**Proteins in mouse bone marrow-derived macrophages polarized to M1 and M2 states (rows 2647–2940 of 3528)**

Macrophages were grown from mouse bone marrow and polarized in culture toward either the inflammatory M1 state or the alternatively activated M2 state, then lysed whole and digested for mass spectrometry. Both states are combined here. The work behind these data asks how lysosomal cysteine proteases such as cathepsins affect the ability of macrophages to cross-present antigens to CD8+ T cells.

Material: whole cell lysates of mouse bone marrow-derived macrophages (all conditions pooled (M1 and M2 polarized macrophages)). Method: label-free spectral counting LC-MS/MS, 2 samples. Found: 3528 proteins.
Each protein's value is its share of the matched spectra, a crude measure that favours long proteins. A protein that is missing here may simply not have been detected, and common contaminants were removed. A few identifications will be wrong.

  Odr4 [Q4PJX1] — 69 ppm
  Hdgfl2 [Q3UMU9] — 69 ppm
  Bsg [P18572] — 69 ppm
  Prkra [Q9WTX2] — 69 ppm
  Dhodh [O35435] — 69 ppm
  Rassf4 [Q8CB96] — 69 ppm
  Ppp4c [P97470] — 69 ppm
  Wdr33 [Q8K4P0] — 69 ppm
  Smarcc1 [P97496] — 69 ppm
  Gnb4 [P29387] — 69 ppm
  Eif2s3y [Q9Z0N2] — 69 ppm
  Ppp4r3a [Q6P2K6] — 69 ppm
  Rfc3 [Q8R323] — 69 ppm
  Fhod1 [Q6P9Q4] — 69 ppm
  Hgsnat [Q3UDW8] — 69 ppm
  Nme4 [Q9WV84] — 69 ppm
  Elovl1 [Q9JLJ5] — 69 ppm
  Gss [P51855] — 69 ppm
  Chchd2 [Q9D1L0] — 69 ppm
  Mthfsl [L7N466] — 69 ppm
  Tnfaip2 [Q61333] — 69 ppm
  Rad23a [P54726] — 69 ppm
  Crybg1 [A0A0G2JG52] — 69 ppm
  Bod1l [E9Q6J5] — 69 ppm
  Rnf114 [Q9ET26] — 69 ppm
  Atp7a [Q64430] — 69 ppm
  Clcn7 [O70496] — 69 ppm
  Zfr [O88532] — 69 ppm
  Nr3c1 [P06537] — 69 ppm
  Sipa1 [P46062] — 69 ppm
  Ebp [P70245] — 69 ppm
  Serpinb9 [O08797] — 69 ppm
  Wbp11 [Q923D5] — 69 ppm
  Nup35 [Q8R4R6] — 69 ppm
  Sash1 [P59808] — 69 ppm
  Ak4 [Q9WUR9] — 69 ppm
  Lrch3 [Q8BVU0] — 69 ppm
  Smarcd2 [Q99JR8] — 69 ppm
  Ncoa5 [Q91W39] — 69 ppm
  Pdxdc1 [Q99K01] — 69 ppm
  Sp140 [Q6NSQ5] — 68 ppm, found in 1 of 2
  Slc38a10 [Q5I012] — 68 ppm, found in 1 of 2
  Cd69 [P37217] — 68 ppm, found in 1 of 2
  Adar [Q99MU3] — 68 ppm, found in 1 of 2
  Top2a [Q01320] — 58 ppm, found in 1 of 2
  Tppp3 [Q9CRB6] — 58 ppm, found in 1 of 2
  Herc4 [Q6PAV2] — 58 ppm, found in 1 of 2
  Trem2 [Q99NH8] — 58 ppm, found in 1 of 2
  Kpna2 [P52293] — 58 ppm, found in 1 of 2
  Agpat3 [Q9D517] — 58 ppm, found in 1 of 2
  Bola1 [Q9D8S9] — 58 ppm
  Trmt2a [Q8BNV1] — 58 ppm
  Rhoc [Q62159] — 58 ppm
  1810009N02Rik [Q9D927] — 58 ppm
  Dnase1l1 [Q9D7J6] — 58 ppm
  Ppfibp1 [Q8C8U0] — 58 ppm
  Plaur [P35456] — 58 ppm
  Lin7c [O88952] — 58 ppm
  Eif2b5 [Q8CHW4] — 58 ppm
  Cwf19l1 [Q8CI33] — 58 ppm
  Exosc6 [Q8BTW3] — 58 ppm
  Galm [Q8K157] — 58 ppm
  Snrpc [Q62241] — 58 ppm
  Tmlhe [Q91ZE0] — 58 ppm
  Esyt2 [Q3TZZ7] — 58 ppm
  Rtf2 [Q99K95] — 58 ppm
  Glul [P15105] — 58 ppm
  Ppm1f [Q8CGA0] — 58 ppm
  Mrpl45 [Q9D0Q7] — 58 ppm
  Acad8 [Q9D7B6] — 58 ppm
  Srpk1 [O70551] — 58 ppm
  Coasy [Q9DBL7] — 58 ppm
  Zfand6 [Q9DCH6] — 58 ppm
  Arhgap6 [O54834] — 58 ppm
  Stard5 [Q9EPQ7] — 58 ppm
  Tex264 [E9Q137] — 58 ppm
  5031439G07Rik [B1APX2] — 58 ppm
  Mapkapk3 [Q3UMW7] — 58 ppm
  Snapin [Q9Z266] — 58 ppm
  Safb2 [Q80YR5] — 58 ppm
  Ppt2 [O35448] — 58 ppm
  Adap1 [E9PY16] — 58 ppm
  Nfs1 [Q9Z1J3] — 58 ppm
  Tmed3 [Q78IS1] — 58 ppm
  Larp4 [Q8BWW4] — 58 ppm
  Gid8 [Q9D7M1] — 58 ppm
  Git1 [Q68FF6] — 58 ppm
  Taf15 [Q8BQ46] — 58 ppm
  Commd10 [Q8JZY2] — 58 ppm
  Coq9 [Q8K1Z0] — 58 ppm
  Vps4a [Q8VEJ9] — 58 ppm
  Ptgr2 [Q8VDQ1] — 58 ppm
  Ubtf [P25976] — 58 ppm
  Wdr41 [Q3UDP0] — 58 ppm
  Ankrd13a [Q80UP5] — 58 ppm
  Akr1e2 [Q9DCT1] — 58 ppm
  Hccs [P53702] — 58 ppm
  Bag1 [Q60739] — 58 ppm
  Atxn3 [Q9CVD2] — 58 ppm
  Vps50 [Q8CI71] — 58 ppm
  Akt1s1 [Q9D1F4] — 58 ppm
  Sdhc [Q9CZB0] — 58 ppm
  Pcyox1l [Q8C7K6] — 58 ppm
  Itch [Q8C863] — 58 ppm
  Edc3 [Q8K2D3] — 58 ppm
  Commd1 [Q8K4M5] — 58 ppm
  Mrpl11 [Q9CQF0] — 58 ppm
  Impa2 [Q91UZ5] — 58 ppm
  Clec12a [Q504P2] — 58 ppm
  Mrpl37 [Q921S7] — 58 ppm
  Otulin [Q3UCV8] — 58 ppm
  Nop2 [Q922K7] — 58 ppm
  Wdr77 [Q99J09] — 58 ppm
  Vps33b [P59016] — 58 ppm
  Nrbp1 [Q99J45] — 58 ppm
  Tmppe [D3Z286] — 58 ppm
  Lancl1 [O89112] — 58 ppm
  Cln5 [Q3UMW8] — 58 ppm
  Ndufs7 [Q9DC70] — 58 ppm
  Sec24a [Q3U2P1] — 58 ppm
  Gcsh [Q91WK5] — 58 ppm
  Clic5 [Q8BXK9] — 58 ppm
  Clcn5 [Q9WVD4] — 58 ppm
  Dnah11 [E9Q7N9] — 58 ppm
  Timm10 [P62073] — 58 ppm
  Tjp2 [Q9Z0U1] — 58 ppm
  Nelfe [P19426] — 58 ppm
  Trappc14 [Q3UTZ3] — 58 ppm
  Slc27a1 [Q60714] — 58 ppm
  Mrps31 [Q61733] — 58 ppm
  Pik3c3 [Q6PF93] — 58 ppm
  Mrpl39 [Q9JKF7] — 58 ppm
  Ostc [Q78XF5] — 58 ppm
  Gnpnat1 [Q9JK38] — 58 ppm
  Tprkb [Q8QZZ7] — 58 ppm
  Ints9 [Q8K114] — 58 ppm
  Sf3b5 [Q923D4] — 58 ppm
  Exosc9 [Q9JHI7] — 58 ppm
  Ate1 [Q9Z2A5] — 58 ppm
  Xab2 [Q9DCD2] — 58 ppm
  Tmt1a [Q1XG79] — 58 ppm
  Zc3h18 [Q0P678] — 58 ppm
  Mrpl46 [Q9EQI8] — 58 ppm
  Ncbp2 [Q9CQ49] — 58 ppm
  Chmp1b1 [Q99LU0] — 58 ppm
  Cwc15 [Q9JHS9] — 58 ppm
  Adam17 [Q9Z0F8] — 58 ppm
  Srp9 [P49962] — 58 ppm
  Cuta [Q9CQ89] — 58 ppm
  Trappc5 [Q9CQA1] — 57 ppm
  Gar1 [Q9CY66] — 57 ppm
  Fip1l1 [Q9D824] — 57 ppm
  Praf2 [Q9JIG8] — 57 ppm
  Slc6a6 [O35316] — 57 ppm
  Dctn3 [Q9Z0Y1] — 57 ppm
  Brix1 [Q9DCA5] — 57 ppm
  Mrps5 [Q99N87] — 57 ppm
  Mrpl15 [Q9CPR5] — 57 ppm
  Pde6d [O55057] — 57 ppm
  Psph [Q99LS3] — 57 ppm
  Rabep2 [Q91WG2] — 57 ppm
  Cfdp1 [O88271] — 57 ppm
  Mtx2 [O88441] — 57 ppm
  Rpp30 [O88796] — 57 ppm
  Max [P28574] — 57 ppm
  S100a9 [P31725] — 57 ppm
  Mtx1 [P47802] — 57 ppm
  Entpd1 [P55772] — 57 ppm
  Exosc10 [P56960] — 57 ppm
  Ube2m [P61082] — 57 ppm
  Dad1 [P61804] — 57 ppm
  Spryd7 [Q3TFQ1] — 57 ppm
  Rnf20 [Q5DTM8] — 57 ppm
  Nsrp1 [Q5NCR9] — 57 ppm
  Acbd5 [Q5XG73] — 57 ppm
  Eif4ebp1 [Q60876] — 57 ppm
  Fblim1 [Q71FD7] — 57 ppm
  Atg4b [Q8BGE6] — 57 ppm
  Pgs1 [Q8BHF7] — 57 ppm
  Fam177a1 [Q8BR63] — 57 ppm
  Lacc1 [Q8BZT9] — 57 ppm
  Tmem120a [Q8C1E7] — 57 ppm
  Cwc22 [Q8C5N3] — 57 ppm
  Ctbs [Q8R242] — 57 ppm
  Agap3 [Q8VHH5] — 57 ppm
  Ubap2 [Q91VX2] — 57 ppm
  AA414768 [A0ABJ3HP67] — 57 ppm
  Tma7 [Q8K003] — 57 ppm
  Pacs1 [Q8K212] — 57 ppm
  Sin3a [Q60520] — 57 ppm
  Fhip2a [Q8CDM8] — 57 ppm
  Eloa [Q8CB77] — 57 ppm
  Dido1 [Q8C9B9] — 57 ppm
  Ncaph [Q8C156] — 57 ppm
  Snrpa [Q62189] — 57 ppm
  Dlg1 [Q811D0] — 57 ppm
  Ddrgk1 [Q80WW9] — 57 ppm
  Mindy2 [Q6PDI6] — 57 ppm
  Sntb2 [Q61235] — 57 ppm
  Flot2 [Q60634] — 57 ppm
  Siae [P70665] — 57 ppm
  Creld1 [Q91XD7] — 57 ppm
  Gpx4 [O70325] — 57 ppm
  Gtpbp1 [O08582] — 57 ppm
  Rnaset2b [C0HKG6] — 57 ppm
  Tbce [Q8CIV8] — 57 ppm
  Rad50 [P70388] — 57 ppm
  Tdrd7 [Q8K1H1] — 57 ppm
  Atg5 [Q99J83] — 57 ppm
  Nck1 [Q99M51] — 57 ppm
  Trappc6b [Q9D289] — 57 ppm
  Tfip11 [Q9ERA6] — 57 ppm
  Setd3 [Q91WC0] — 57 ppm
  Cyp20a1 [Q8BKE6] — 57 ppm
  Cdipt [Q8VDP6] — 57 ppm
  Agpat1 [O35083] — 57 ppm
  Sgpp1 [Q9JI99] — 57 ppm
  Nrde2 [Q80XC6] — 57 ppm
  Vma21 [Q78T54] — 57 ppm
  Mcu [Q3UMR5] — 57 ppm
  Mbd2 [Q9Z2E1] — 57 ppm
  Pex14 [Q9R0A0] — 57 ppm
  C1qa [P98086] — 57 ppm
  Anp32b [Q9EST5] — 57 ppm
  Selenof [Q9ERR7] — 57 ppm
  Ctbp1 [O88712] — 57 ppm
  Rmdn1 [Q9DCV4] — 57 ppm
  Ythdf2 [Q91YT7] — 57 ppm
  Dock1 [Q8BUR4] — 57 ppm
  Gm21985 [Q6P6P5] — 57 ppm
  Abcb1a [P21447] — 57 ppm
  Mlkl [Q9D2Y4] — 57 ppm
  Junb [P09450] — 57 ppm
  Iqsec2 [Q5DU25] — 57 ppm
  Micall2 [Q3TN34] — 57 ppm
  Rab12 [P35283] — 57 ppm
  Utrn [E9Q6R7] — 57 ppm
  Hspa2 [P17156] — 57 ppm
  Notch2 [O35516] — 57 ppm
  Rpap3 [Q9D706] — 57 ppm
  Jak1 [P52332] — 57 ppm
  Ccdc124 [Q9D8X2] — 57 ppm
  Cnn2 [Q08093] — 57 ppm
  Nelfa [Q8BG30] — 57 ppm
  Psip1 [Q99JF8] — 57 ppm
  Mgat2 [Q921V5] — 57 ppm
  Kiaa2013 [Q91X21] — 57 ppm
  Fam3c [Q91VU0] — 57 ppm
  Ghitm [Q91VC9] — 57 ppm
  Plcl2 [Q8K394] — 57 ppm
  Ermp1 [Q3UVK0] — 57 ppm
  Tbl1x [Q9QXE7] — 57 ppm
  Retreg2 [Q6NS82] — 57 ppm
  Nbeal2 [Q6ZQA0] — 57 ppm
  Bst2 [Q8R2Q8] — 57 ppm
  Arhgef10l [A2AWP8] — 57 ppm, found in 1 of 2
  Znfx1 [Q8R151] — 57 ppm, found in 1 of 2
  Rasa4 [Q6PFQ7] — 57 ppm, found in 1 of 2
  Xaf1 [Q5NBU8] — 57 ppm, found in 1 of 2
  Trim30a [P15533] — 57 ppm, found in 1 of 2
  Slfn1 [Q9Z0I7] — 57 ppm, found in 1 of 2
  Zfp36 [P22893] — 57 ppm, found in 1 of 2
  Slamf7 [Q8BHK6] — 57 ppm, found in 1 of 2
  Cd274 [Q9EP73] — 57 ppm, found in 1 of 2
  Elp2 [Q91WG4] — 47 ppm, found in 1 of 2
  Ear11 [Q923L5] — 47 ppm, found in 1 of 2
  Fam20c [Q5MJS3] — 47 ppm, found in 1 of 2
  Igf1 [P05017] — 47 ppm, found in 1 of 2
  Chil4 [Q91Z98] — 47 ppm, found in 1 of 2
  Ubr2 [Q6WKZ8] — 47 ppm, found in 1 of 2
  Gstz1 [Q9WVL0] — 47 ppm, found in 1 of 2
  Tep1 [P97499] — 47 ppm, found in 1 of 2
  Tacc3 [Q9JJ11] — 47 ppm, found in 1 of 2
  Adam10 [O35598] — 47 ppm, found in 1 of 2
  Stam2 [O88811] — 47 ppm, found in 1 of 2
  Cd74 [P04441] — 47 ppm, found in 1 of 2
  Plin2 [P43883] — 47 ppm, found in 1 of 2
  Mrtfb [P59759] — 47 ppm, found in 1 of 2
  Man1a1 [P45700] — 47 ppm, found in 1 of 2
  Irag2 [Q60664] — 47 ppm, found in 1 of 2
  Fto [Q8BGW1] — 47 ppm, found in 1 of 2
  Gphn [Q8BUV3] — 47 ppm, found in 1 of 2
  Dpep2 [Q8C255] — 47 ppm, found in 1 of 2
  Cadm1 [Q8R5M8] — 47 ppm, found in 1 of 2
  Adi1 [Q99JT9] — 47 ppm, found in 1 of 2
  Dut [Q9CQ43] — 46 ppm
  Xpo5 [Q924C1] — 46 ppm
  Ubxn6 [Q99PL6] — 46 ppm
  Hspa14 [Q99M31] — 46 ppm
  Dohh [Q99LN9] — 46 ppm
  Eif2b1 [Q99LC8] — 46 ppm
  Mpi [Q924M7] — 46 ppm
  Med15 [Q924H2] — 46 ppm
  Pop1 [Q8K205] — 46 ppm